## rept, RuvB-like helicase 2 in Aedes aegypti [Q16TA2]

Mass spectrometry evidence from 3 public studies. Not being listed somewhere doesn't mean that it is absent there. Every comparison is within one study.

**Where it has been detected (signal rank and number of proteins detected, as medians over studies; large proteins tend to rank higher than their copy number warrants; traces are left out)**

- testis (Aedes aegypti with Wolbachia pipientis)	no. 120 of 2400 (1 study)
- Aag-2 cells	no. 360 of 1400 (1 study)
- Aag-2 cells (Aedes aegypti with Chikungunya virus)	no. 350 of 1300 (1 study)
- midgut	no. 1200 of 2900 (1 study)

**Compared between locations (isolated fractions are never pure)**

- Aedes aegypti | early embryo vs testis | 5.8x lower (n=3)